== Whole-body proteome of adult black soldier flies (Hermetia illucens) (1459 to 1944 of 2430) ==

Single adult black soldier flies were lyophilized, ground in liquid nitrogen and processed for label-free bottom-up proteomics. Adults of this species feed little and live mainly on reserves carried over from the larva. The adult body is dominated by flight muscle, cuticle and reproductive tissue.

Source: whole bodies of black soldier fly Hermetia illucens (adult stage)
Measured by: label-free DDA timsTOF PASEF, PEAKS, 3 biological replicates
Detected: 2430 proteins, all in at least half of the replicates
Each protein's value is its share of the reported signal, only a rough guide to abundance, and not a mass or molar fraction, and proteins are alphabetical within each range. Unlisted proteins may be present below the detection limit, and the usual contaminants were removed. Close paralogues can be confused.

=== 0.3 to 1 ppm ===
gene_or_accession	protein_name
XP_037902612.1	LDLR chaperone boca
XP_037902644.1	FAS-associated factor 1
XP_037902650.1	MAGUK p55 subfamily member 7 isoform X4
XP_037902680.1	mantle protein
XP_037902788.1	U-scoloptoxin(19)-Sm1a
XP_037902793.1	phospholipase A2 group XV-like
XP_037902812.1	pupal cuticle protein 20-like
XP_037902864.1	beta-ureidopropionase
XP_037902874.1	uncharacterized protein LOC119646487
XP_037902939.1	28S ribosomal protein S7 mitochondrial
XP_037902979.1	probable cytochrome P450 308a1
XP_037902990.1	uncharacterized protein LOC119646572
XP_037903007.1	tetratricopeptide repeat protein 19 homolog mitochondrial isoform X2
XP_037903095.1	prostaglandin reductase 1-like isoform X1
XP_037903131.1	uncharacterized protein LOC119646673
XP_037903148.1	cytochrome P450 6A1-like
XP_037903214.1	uncharacterized protein LOC119646708
XP_037903215.1	protein FAM98B
XP_037903356.1	septin-7 isoform X11
XP_037903360.1	translation initiation factor eIF-2B subunit gamma
XP_037903494.1	protein NDRG3 isoform X9
XP_037903654.1	uncharacterized protein LOC119647001
XP_037903776.1	malate dehydrogenase mitochondrial-like
XP_037903802.1	filamin-C isoform X1
XP_037903916.1	uncharacterized protein LOC119647180
XP_037903918.1	transmembrane protease serine 9-like
XP_037903939.1	synaptotagmin 1-like isoform X1
XP_037903958.1	syntaxin-1A isoform X2
XP_037903990.1	constitutive coactivator of PPAR-gamma-like protein 1 homolog isoform X4
XP_037904148.1	titin-like isoform X3
XP_037904157.1	transport and Golgi organization protein 1
XP_037904295.1	division abnormally delayed protein
XP_037904345.1	fat storage-inducing transmembrane protein
XP_037904358.1	insulin-degrading enzyme isoform X2
XP_037904477.1	eukaryotic translation initiation factor 2A
XP_037904510.1	contactin-associated protein-like 2 isoform X2
XP_037904526.1	calcineurin subunit B type 2 isoform X1
XP_037904572.1	vesicle-associated membrane protein 2 isoform X2
XP_037904610.1	chitin deacetylase 1 isoform X1
XP_037904664.1	purine nucleoside phosphorylase isoform X3
XP_037904673.1	lipoyl synthase mitochondrial
XP_037904710.1	arginine kinase isoform X2
XP_037904863.1	RING finger protein nhl-1 isoform X3
XP_037904909.1	delta-1-pyrroline-5-carboxylate dehydrogenase mitochondrial-like
XP_037904923.1	elongation of very long chain fatty acids protein 6
XP_037905051.1	ras-like protein 2
XP_037905052.1	RNA-binding protein Musashi homolog Rbp6
XP_037905162.1	uncharacterized protein LOC119647912 isoform X3
XP_037905175.1	uncharacterized protein LOC119647921
XP_037905246.1	probable serine hydrolase isoform X2
XP_037905478.1	28S ribosomal protein S18b mitochondrial
XP_037905652.1	probable malonyl-CoA-acyl carrier protein transacylase mitochondrial
XP_037905673.1	uncharacterized protein LOC119648166
XP_037905675.1	dosage compensation regulator
XP_037905693.1	probable aminoacyl tRNA synthase complex-interacting multifunctional protein 2 isoform X2
XP_037905712.1	PXMP2/4 family protein 3
XP_037905731.1	uncharacterized protein LOC119648202 isoform X3
XP_037905742.1	zinc finger protein on ecdysone puffs
XP_037905888.1	gram-negative bacteria-binding protein 1-like
XP_037905997.1	26S proteasome non-ATPase regulatory subunit 4
XP_037905998.1	dnaJ protein homolog 1-like
XP_037906037.1	reactive oxygen species modulator 1
XP_037906061.1	heat shock protein 23-like
XP_037906169.1	cleft lip and palate transmembrane protein 1 homolog
XP_037906183.1	titin-like
XP_037906184.1	titin-like
XP_037906218.1	uncharacterized protein LOC119648522
XP_037906350.1	hemicentin-1-like isoform X2
XP_037906363.1	larval cuticle protein A1A isoform X4
XP_037906371.1	BAG domain-containing protein Samui isoform X4
XP_037906374.1	fasciclin-3 isoform X2
XP_037906386.1	venom dipeptidyl peptidase 4 isoform X2
XP_037906401.1	alpha-tubulin N-acetyltransferase 1 isoform X2
XP_037906431.1	DE-cadherin
XP_037906505.1	ctenidin-3-like
XP_037906510.1	classical arabinogalactan protein 9-like
XP_037906529.1	proton-coupled amino acid transporter-like protein CG1139 isoform X2
XP_037906539.1	retinin-like
XP_037906542.1	UBX domain-containing protein 4
XP_037906551.1	transmembrane protein 11 homolog mitochondrial isoform X2
XP_037907015.1	acyl carrier protein mitochondrial isoform X2
XP_037907024.1	sulfide:quinone oxidoreductase mitochondrial
XP_037907056.1	chitin deacetylase 8-like
XP_037907076.1	extensin-1-like
XP_037907082.1	eukaryotic translation initiation factor 4 gamma 2 partial
XP_037907128.1	39S ribosomal protein L39 mitochondrial
XP_037907191.1	eukaryotic translation initiation factor 2 subunit 2 isoform X2
XP_037907243.1	ribosomal L1 domain-containing protein CG13096-like
XP_037907334.1	ATP-dependent (S)-NAD(P)H-hydrate dehydratase
XP_037907341.1	rhodanese domain-containing protein CG4456-like
XP_037907349.1	DEAD-box helicase Dbp80
XP_037907480.1	mitochondrial import receptor subunit TOM22 homolog isoform X1
XP_037907523.1	probable prefoldin subunit 2
XP_037907605.1	protein henna
XP_037907682.1	1 5-anhydro-D-fructose reductase-like
XP_037907713.1	gram-negative bacteria-binding protein 3-like
XP_037907790.1	N-alpha-acetyltransferase 10
XP_037907915.1	cuticle protein 7-like
XP_037907948.1	protein lin-7 homolog C
XP_037908061.1	hemicentin-1 isoform X11
XP_037908083.1	ice-structuring glycoprotein isoform X3
XP_037908153.1	calcium uniporter protein mitochondrial isoform X5
XP_037908165.1	pupal cuticle protein Edg-78E-like
XP_037908246.1	signal recognition particle receptor subunit beta
XP_037908274.1	signal peptidase complex subunit 2
XP_037908437.1	transmembrane protein 70 homolog mitochondrial
XP_037908443.1	proclotting enzyme-like
XP_037908459.1	distal membrane-arm assembly complex protein 2
XP_037908504.1	gram-negative bacteria-binding protein 3-like
XP_037908572.1	heat shock protein 27-like
XP_037908706.1	peroxiredoxin-6-like
XP_037908727.1	epsin-1 isoform X5
XP_037909039.1	putative mediator of RNA polymerase II transcription subunit 26 isoform X3
XP_037909046.1	heat shock protein 27-like isoform X1
XP_037909110.1	kinesin light chain isoform X3
XP_037909133.1	dnaJ homolog subfamily C member 5 homolog isoform X4
XP_037909298.1	serine-arginine protein 55 isoform X2
XP_037909319.1	exportin-1
XP_037909345.1	NPC intracellular cholesterol transporter 1 isoform X3
XP_037909369.1	aromatic-L-amino-acid decarboxylase isoform X2
XP_037909382.1	MICOS complex subunit Mic60 isoform X3
XP_037909465.1	protein MEMO1
XP_037909481.1	metal transporter CNNM4 isoform X1
XP_037909485.1	serine protease easter-like
XP_037909514.1	CD109 antigen
XP_037909532.1	myosin heavy chain 95F isoform X3
XP_037909610.1	sodium/potassium-transporting ATPase subunit beta-2 isoform X1
XP_037909642.1	peroxiredoxin-6 isoform X3
XP_037909643.1	dolichyl-diphosphooligosaccharide--protein glycosyltransferase subunit STT3B
XP_037909690.1	DNA topoisomerase 2 isoform X2
XP_037909735.1	4F2 cell-surface antigen heavy chain isoform X5
XP_037909822.1	mitochondrial dicarboxylate carrier isoform X2
XP_037909898.1	metaxin-2
XP_037909928.1	N-acetyl-D-glucosamine kinase
XP_037909948.1	LIM and senescent cell antigen-like-containing domain protein 1 isoform X2
XP_037909951.1	NAD-dependent protein deacetylase Sirt2
XP_037910059.1	sorting nexin-12
XP_037910093.1	protein D3-like isoform X1
XP_037910105.1	kynurenine formamidase-like isoform X1
XP_037910149.1	glutamyl aminopeptidase-like isoform X1
XP_037910181.1	reticulon-4-interacting protein 1 mitochondrial
XP_037910249.1	peroxisomal carnitine O-octanoyltransferase
XP_037910334.1	sodium/potassium-transporting ATPase subunit beta-1
XP_037910337.1	leucine carboxyl methyltransferase 1
XP_037910379.1	cartilage oligomeric matrix protein isoform X2
XP_037910461.1	eukaryotic initiation factor 4A-III
XP_037910481.1	'3''(2'') 5''-bisphosphate nucleotidase 1
XP_037910605.1	pyrroline-5-carboxylate reductase-like
XP_037910614.1	polypyrimidine tract-binding protein 1 isoform X6
XP_037910695.1	glutathione S-transferase D1-like
XP_037910738.1	putative defense protein 2
XP_037910781.1	probable salivary secreted peptide
XP_037910822.1	mitochondrial import inner membrane translocase subunit Tim23
XP_037910824.1	neuronal acetylcholine receptor subunit alpha-2-like
XP_037910839.1	protein CutA homolog
XP_037910853.1	probable cytochrome P450 9f2 isoform X1
XP_037910880.1	peptide deformylase mitochondrial-like
XP_037910963.1	PI-stichotoxin-She2a-like
XP_037910974.1	transcription elongation factor S-II isoform X1
XP_037911021.1	uncharacterized protein LOC119651482
XP_037911047.1	FAD-dependent oxidoreductase domain-containing protein 1-like
XP_037911094.1	ras suppressor protein 1
XP_037911114.1	uncharacterized protein LOC119651550
XP_037911145.1	'bis(5''-nucleosyl)-tetraphosphatase [asymmetrical]
XP_037911162.1	phosphoribosyl pyrophosphate synthase-associated protein 2 isoform X2
XP_037911186.1	probable cytochrome P450 9f2
XP_037911198.1	phosphotriesterase-related protein-like
XP_037911213.1	36.4 kDa proline-rich protein-like
XP_037911225.1	protein Skeletor isoforms B/C
XP_037911227.1	FAD-dependent oxidoreductase domain-containing protein 1
XP_037911488.1	beta-hexosaminidase subunit beta-like
XP_037911580.1	serine protease snake-like isoform X2
XP_037911734.1	uveal autoantigen with coiled-coil domains and ankyrin repeats protein
XP_037911772.1	RNA-binding protein Nova-1 isoform X7
XP_037911856.1	protein disulfide-isomerase A5
XP_037912073.1	pupal cuticle protein Edg-84A-like
XP_037912167.1	uncharacterized protein LOC119652258
XP_037912170.1	uncharacterized protein LOC119652261
XP_037912182.1	venom dipeptidyl peptidase 4
XP_037912184.1	protein transport protein Sec24A
XP_037912398.1	methylglutaconyl-CoA hydratase mitochondrial
XP_037912400.1	endochitinase
XP_037912516.1	probable chitinase 2
XP_037912526.1	uncharacterized protein LOC119652454
XP_037912545.1	heterogeneous nuclear ribonucleoprotein R isoform X9
XP_037912604.1	uncharacterized protein LOC119652493
XP_037912623.1	serine protease 48-like
XP_037912642.1	46 kDa FK506-binding nuclear protein
XP_037912765.1	RNA-splicing ligase RtcB homolog
XP_037912777.1	aldo-keto reductase family 1 member B1-like
XP_037912801.1	facilitated trehalose transporter Tret1-2 homolog isoform X2
XP_037912805.1	myosin regulatory light chain LC-2 mantle muscle
XP_037912808.1	UDP-glycosyltransferase UGT5-like
XP_037912813.1	dnaJ homolog shv
XP_037912817.1	translocation protein SEC62 isoform X2
XP_037912865.1	putative hydroxypyruvate isomerase
XP_037912876.1	protein tyrosine phosphatase type IVA 1
XP_037913070.1	protein CREG1-like
XP_037913082.1	COP9 signalosome complex subunit 2
XP_037913083.1	uridine diphosphate glucose pyrophosphatase NUDT14-like
XP_037913131.1	facilitated trehalose transporter Tret1
XP_037913157.1	FAD-dependent oxidoreductase domain-containing protein 1-like
XP_037913182.1	N-acetylneuraminate lyase-like
XP_037913213.1	elongation of very long chain fatty acids protein AAEL008004 isoform X1
XP_037913249.1	cytochrome b5-related protein-like
XP_037913302.1	phenylalanine--tRNA ligase alpha subunit
XP_037913315.1	protein yellow-like
XP_037913452.1	actin-binding LIM protein 3 isoform X5
XP_037913490.1	C-terminal-binding protein isoform X3
XP_037913637.1	CD63 antigen
XP_037913748.1	sushi von Willebrand factor type A EGF and pentraxin domain-containing protein 1 isoform X3
XP_037913752.1	uncharacterized protein LOC119653235
XP_037913925.1	uncharacterized protein LOC119653420
XP_037913967.1	beta-arrestin-1 isoform X2
XP_037914057.1	delta-aminolevulinic acid dehydratase
XP_037914081.1	guanine nucleotide-binding protein G(s) subunit alpha
XP_037914135.1	eukaryotic translation initiation factor 4H isoform X2
XP_037914242.1	uncharacterized protein LOC119653574 isoform X7
XP_037914300.1	vacuole membrane protein 1-like isoform X1
XP_037914313.1	phosphoenolpyruvate carboxykinase
XP_037914346.1	uncharacterized protein LOC119653636
XP_037914417.1	aquaporin AQPAn.G-like isoform X3
XP_037914470.1	protein 5NUC-like isoform X5
XP_037914500.1	leucine-rich repeat-containing protein 20 isoform X1
XP_037914518.1	iron-sulfur cluster assembly 1 homolog mitochondrial
XP_037914682.1	uncharacterized protein LOC119653765
XP_037914776.1	septin-2 isoform X2
XP_037914777.1	ATP-binding cassette sub-family F member 1
XP_037914852.1	hydroxyacid oxidase 1-like
XP_037914918.1	muscle LIM protein Mlp84B-like isoform X1
XP_037914921.1	cysteine--tRNA ligase cytoplasmic
XP_037914942.1	dnaJ homolog subfamily C member 11
XP_037914965.1	exportin-2
XP_037914979.1	lysophosphatidylserine lipase ABHD12 isoform X3
XP_037914996.1	endophilin-A isoform X8
XP_037915010.1	long-chain fatty acid transport protein 4
XP_037915060.1	mitochondrial import receptor subunit TOM70 isoform X2
XP_037915269.1	'5''-AMP-activated protein kinase catalytic subunit alpha-2
XP_037915287.1	probable GDP-L-fucose synthase
XP_037915343.1	F-box/LRR-repeat protein 3-like isoform X4
XP_037915387.1	protein unzipped
XP_037915460.1	uncharacterized protein LOC119654265
XP_037915499.1	CAAX prenyl protease 1 homolog isoform X1
XP_037915504.1	H/ACA ribonucleoprotein complex subunit 4
XP_037915606.1	damage-control phosphatase ARMT1-like
XP_037915645.1	serine/threonine-protein kinase Genghis Khan isoform X3
XP_037915707.1	probable 28S ribosomal protein S25 mitochondrial
XP_037915708.1	lissencephaly-1 homolog
XP_037915722.1	dystroglycan isoform X5
XP_037915880.1	general odorant-binding protein 99a-like
XP_037915934.1	ubiquinone biosynthesis O-methyltransferase mitochondrial
XP_037915979.1	prisilkin-39-like
XP_037916025.1	lysozyme-like
XP_037916027.1	proteasome-associated protein ECM29 homolog
XP_037916126.1	fatty-acid amide hydrolase 2-like
XP_037916129.1	uncharacterized protein LOC119654691
XP_037916324.1	histone H1-like
XP_037916359.1	general odorant-binding protein 99a-like
XP_037916363.1	2-methoxy-6-polyprenyl-1 4-benzoquinol methylase mitochondrial
XP_037916375.1	rab proteins geranylgeranyltransferase component A
XP_037916501.1	signal recognition particle receptor subunit alpha homolog
XP_037916502.1	cuticle protein 7-like
XP_037916521.1	general odorant-binding protein 99b-like
XP_037916550.1	2-acylglycerol O-acyltransferase 1-like
XP_037916563.1	succinate dehydrogenase assembly factor 2-A mitochondrial
XP_037916598.1	lamin-B receptor
XP_037916663.1	28S ribosomal protein S30 mitochondrial
XP_037916666.1	pupal cuticle protein Edg-84A-like
XP_037916773.1	calbindin-32 isoform X1
XP_037916835.1	BSD domain-containing protein 1-A-like
XP_037916837.1	protein obstructor-E-like
XP_037916840.1	glycerol kinase
XP_037916850.1	protein farnesyltransferase/geranylgeranyltransferase type-1 subunit alpha
XP_037916853.1	spondin-1 isoform X2
XP_037916908.1	graves disease carrier protein homolog isoform X2
XP_037916913.1	general odorant-binding protein 28a-like
XP_037917103.1	collagenase-like
XP_037917183.1	histone H1-like
XP_037917202.1	general odorant-binding protein 99a-like
XP_037917241.1	regulator of microtubule dynamics protein 1-like
XP_037917246.1	histone H1-II-like
XP_037917363.1	protein NCBP2AS2 homolog
XP_037917411.1	carboxypeptidase D isoform X1
XP_037917420.1	protein elav
XP_037917440.1	CCHC-type zinc finger protein CG3800
XP_037917513.1	serine/threonine-protein phosphatase Pgam5 mitochondrial isoform X2
XP_037917540.1	'5''-nucleotidase isoform X2
XP_037917676.1	mannose-1-phosphate guanyltransferase alpha
XP_037917727.1	esterase FE4-like
XP_037917753.1	ribose-5-phosphate isomerase
XP_037917815.1	dynein light chain roadblock-type 2-like
XP_037917845.1	maltase 2-like
XP_037917851.1	uncharacterized protein LOC119655818
XP_037917857.1	39S ribosomal protein L17 mitochondrial
XP_037918017.1	persulfide dioxygenase ETHE1 mitochondrial
XP_037918254.1	cubilin homolog
XP_037918272.1	enoyl-CoA hydratase domain-containing protein 3 mitochondrial isoform X1
XP_037918288.1	alpha-actinin sarcomeric isoform X1
XP_037918439.1	uncharacterized protein LOC119656165
XP_037918462.1	uncharacterized protein LOC119656184
XP_037918618.1	ubiquilin-1
XP_037918670.1	phosphorylase b kinase gamma catalytic chain skeletal muscle/heart isoform isoform X3
XP_037918725.1	nicotinate phosphoribosyltransferase isoform X2
XP_037918771.1	probable cytochrome P450 4d14
XP_037918845.1	39S ribosomal protein L37 mitochondrial
XP_037918846.1	protein arginine N-methyltransferase 1-B
XP_037918861.1	mannosyl-oligosaccharide alpha-1 2-mannosidase IA isoform X2
XP_037918883.1	heat shock protein beta-1 isoform X1
XP_037918893.1	eukaryotic translation initiation factor 4E-binding protein Mextli isoform X3
XP_037919060.1	xaa-Pro aminopeptidase 3 isoform X2
XP_037919069.1	probable methylthioribulose-1-phosphate dehydratase
XP_037919076.1	integrin beta-PS isoform X1
XP_037919095.1	troponin C
XP_037919129.1	ubiquitin-conjugating enzyme E2 H
XP_037919204.1	NFU1 iron-sulfur cluster scaffold homolog mitochondrial-like
XP_037919316.1	phosphoglycolate phosphatase 2
XP_037919337.1	uncharacterized protein LOC119656799 isoform X4
XP_037919430.1	tubulin-folding cofactor B
XP_037919455.1	ubiquitin-like modifier-activating enzyme 5
XP_037919689.1	aminopeptidase N-like
XP_037919727.1	signal peptidase complex subunit 1
XP_037919814.1	probable 60S ribosomal protein L37-A
XP_037919822.1	phosphatidylglycerol--prolipoprotein diacylglyceryl transferase
XP_037919842.1	NADH dehydrogenase (ubiquinone) complex I assembly factor 6 homolog isoform X2
XP_037919884.1	probable methylcrotonoyl-CoA carboxylase beta chain mitochondrial
XP_037919937.1	myrosinase 1-like
XP_037919940.1	glutathione S-transferase theta-1-like
XP_037919950.1	cytochrome c oxidase copper chaperone
XP_037919952.1	farnesol dehydrogenase-like
XP_037919955.1	39S ribosomal protein L16 mitochondrial
XP_037920012.1	uncharacterized protein LOC119657256
XP_037920042.1	J domain-containing protein
XP_037920099.1	dihydropyrimidine dehydrogenase
XP_037920125.1	tetraspanin-9 isoform X2
XP_037920139.1	phosphomannomutase-like
XP_037920173.1	T-complex protein 11-like protein 1 isoform X2
XP_037920186.1	actin-related protein 2 isoform X2
XP_037920331.1	glutathione synthetase-like isoform X2
XP_037920390.1	uncharacterized protein LOC119657520
XP_037920398.1	larval cuticle protein LCP-22-like
XP_037920406.1	putative cystathionine gamma-lyase 2
XP_037920519.1	sorting nexin-32 isoform X2
XP_037920574.1	uncharacterized protein LOC119657641
XP_037920645.1	uncharacterized protein LOC119657686
XP_037920684.1	regucalcin-like isoform X3
XP_037920687.1	methionine adenosyltransferase 2 subunit beta
XP_037920785.1	mucin-17 isoform X2
XP_037920806.1	alcohol dehydrogenase class-3-like
XP_037920901.1	FAST kinase domain-containing protein 4
XP_037920984.1	coiled-coil-helix-coiled-coil-helix domain-containing protein 2 isoform X2
XP_037921011.1	V-type proton ATPase subunit S1
XP_037921033.1	uncharacterized protein LOC119657919
XP_037921086.1	uncharacterized protein CG45076 isoform X2
XP_037921110.1	mitochondrial amidoxime reducing component 2-like
XP_037921116.1	loricrin
XP_037921159.1	probable isoaspartyl peptidase/L-asparaginase CG7860
XP_037921214.1	beta-lactamase-like protein 2 homolog
XP_037921222.1	tether containing UBX domain for GLUT4
XP_037921259.1	pupal cuticle protein Edg-78E-like
XP_037921267.1	cytochrome P450 CYP12A2-like isoform X1
XP_037921375.1	aly/REF export factor 2
XP_037921635.1	translation initiation factor eIF-2B subunit beta
XP_037921700.1	protein stunted isoform X1
XP_037921710.1	esterase B1-like partial
XP_037921732.1	leucine-rich repeat flightless-interacting protein 2 isoform X5
XP_037921904.1	ras GTPase-activating protein-binding protein 2
XP_037922111.1	COP9 signalosome complex subunit 5
XP_037922196.1	nuclear receptor coactivator 7 isoform X20
XP_037922326.1	ras-like protein 1
XP_037922388.1	zinc finger RNA-binding protein isoform X3
XP_037922462.1	protein ABHD1 isoform X3
XP_037922491.1	ubiquitin-conjugating enzyme E2 G1
XP_037922539.1	CD81 protein
XP_037922652.1	synapse-associated protein of 47 kDa isoform X4
XP_037922676.1	spore coat protein SP85-like
XP_037922746.1	ATP-binding cassette sub-family B member 6 mitochondrial
XP_037922757.1	uncharacterized protein LOC119658956
XP_037922801.1	uncharacterized protein LOC119658989
XP_037922824.1	uncharacterized protein LOC119659011
XP_037922867.1	uncharacterized protein LOC119659039
XP_037922881.1	proteasome assembly chaperone 2
XP_037922890.1	translin
XP_037922940.1	dynactin subunit 1 isoform X8
XP_037922963.1	dnaJ homolog subfamily C member 3
XP_037922979.1	larval cuticle protein LCP-22-like
XP_037923041.1	glycine-rich cell wall structural protein-like
XP_037923127.1	cryptochrome-1
XP_037923147.1	mitochondrial import inner membrane translocase subunit TIM16
XP_037923152.1	mannose-1-phosphate guanyltransferase beta
XP_037923182.1	protein sly1 homolog
XP_037923185.1	armadillo repeat-containing protein 6 homolog isoform X1
XP_037923297.1	mucin-16-like isoform X4
XP_037923302.1	28S ribosomal protein S17 mitochondrial
XP_037923312.1	probable cytochrome P450 28d1
XP_037923366.1	alpha-taxilin
XP_037923411.1	acylphosphatase-2-like
XP_037923447.1	myosin light chain kinase smooth muscle-like
XP_037923513.1	antichymotrypsin-2-like isoform X5
XP_037923538.1	glutamate dehydrogenase mitochondrial
XP_037923577.1	importin-9 isoform X2
XP_037923590.1	serine protease snake-like
XP_037923604.1	glucose dehydrogenase
XP_037923632.1	HIG1 domain family member 1A mitochondrial
XP_037923729.1	casein kinase I isoform X5
XP_037923787.1	arginine kinase
XP_037923952.1	eukaryotic translation initiation factor 6
XP_037924007.1	uncharacterized protein LOC119659807
XP_037924043.1	methionine-R-sulfoxide reductase B1 isoform X3
XP_037924065.1	lysosomal aspartic protease-like
XP_037924143.1	turripeptide Lol9.1
XP_037924241.1	glyoxylate reductase/hydroxypyruvate reductase
XP_037924268.1	circadian clock-controlled protein daywake
XP_037924271.1	eukaryotic translation initiation factor 1A X-chromosomal
XP_037924281.1	uncharacterized protein LOC119659983
XP_037924285.1	BTB/POZ domain-containing protein KCTD12
XP_037924289.1	regulator of chromosome condensation-like
XP_037924344.1	uncharacterized protein LOC119660037
XP_037924366.1	UDP-glycosyltransferase UGT5-like
XP_037924443.1	ruvB-like helicase 1
XP_037924475.1	probable ubiquitin carboxyl-terminal hydrolase FAF
XP_037924493.1	twinfilin
XP_037924500.1	stromal cell-derived factor 2
XP_037924508.1	alpha-tocopherol transfer protein-like
XP_037924513.1	uncharacterized protein LOC119660177
XP_037924528.1	ADP-ribose glycohydrolase ARH3-like isoform X2
XP_037924568.1	protein arginine methyltransferase NDUFAF7 homolog mitochondrial isoform X2
XP_037924574.1	elongation factor Tu
XP_037924609.1	28S ribosomal protein S28 mitochondrial
XP_037924695.1	prefoldin subunit 3
XP_037924737.1	very low-density lipoprotein receptor-like isoform X3
XP_037924793.1	5-aminolevulinate synthase erythroid-specific mitochondrial isoform X3
XP_037924862.1	thioredoxin domain-containing protein 17-like
XP_037925019.1	uncharacterized protein C11D3.03c
XP_037925026.1	probable 39S ribosomal protein L45 mitochondrial
XP_037925060.1	probable fatty acid-binding protein
XP_037925077.1	uncharacterized protein LOC119660523
XP_037925087.1	uncharacterized protein YMR317W isoform X3
XP_037925091.1	probable cytochrome P450 28d1
XP_037925148.1	nuclear protein localization protein 4 homolog
XP_037925273.1	DNA-directed RNA polymerase II subunit RPB1
XP_037925461.1	heterogeneous nuclear ribonucleoprotein 27C-like
XP_037925481.1	aminomethyltransferase mitochondrial
XP_037925491.1	E3 ubiquitin-protein ligase HUWE1
XP_037925525.1	adenosylhomocysteinase-like 1 isoform X2
XP_037925613.1	proteoglycan 4
XP_037925631.1	'inosine-5''-monophosphate dehydrogenase
XP_037925636.1	vacuolar protein sorting-associated protein 29
XP_037925689.1	vacuolar protein sorting-associated protein 26B-like
XP_037925914.1	uncharacterized protein LOC119660952
XP_037925948.1	twitchin isoform X11
XP_037925983.1	cytidine deaminase-like isoform X1
XP_037926047.1	plasma membrane calcium-transporting ATPase 2 isoform X3
XP_037926209.1	COP9 signalosome complex subunit 7 isoform X2
XP_037926243.1	protein tumorous imaginal discs mitochondrial-like isoform X1
XP_037926247.1	protein yellow-like
XP_037926323.1	dihydrolipoyllysine-residue acetyltransferase component of pyruvate dehydrogenase complex mitochondrial isoform X2
XP_037926332.1	defensin-A-like
XP_037926392.1	inactive selenide water dikinase-like protein
XP_037926393.1	vacuolar protein sorting-associated protein 35
XP_037926457.1	protein FAM151B isoform X3
XP_037926569.1	fatty acyl-CoA reductase 1-like
XP_037926583.1	slit homolog 1 protein
XP_037926601.1	defensin-like
XP_037926639.1	ER membrane protein complex subunit 3
XP_037926709.1	farnesol dehydrogenase-like
XP_037926798.1	uncharacterized protein LOC119661503 partial
XP_037926802.1	protein FAM136A
XP_037926887.1	farnesol dehydrogenase-like
XP_037926917.1	farnesyl pyrophosphate synthase 2-like
XP_037926918.1	chromobox protein homolog 3-like
XP_037926957.1	ATPase ASNA1 homolog
XP_037927007.1	uncharacterized protein LOC119661647
XP_037927010.1	protein PTCD3 homolog mitochondrial
XP_037927031.1	PTB domain-containing adapter protein ced-6
XP_037927056.1	cullin-2
XP_037927075.1	17-beta-hydroxysteroid dehydrogenase 13
XP_037927081.1	protein CDV3 homolog isoform X1
XP_037927100.1	chitinase-3-like protein 1
XP_037927103.1	uncharacterized protein LOC119661720
XP_037927119.1	uncharacterized protein LOC119661726
XP_037927124.1	retinol dehydrogenase 12-like

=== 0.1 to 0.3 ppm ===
gene_or_accession	protein
XP_037903026.1	neprilysin-4-like
XP_037908350.1	signal peptidase complex subunit 3
XP_037910393.1	filamin-A isoform X3
XP_037919599.1	28S ribosomal protein S18c mitochondrial
XP_037920393.1	probable cytochrome P450 6d5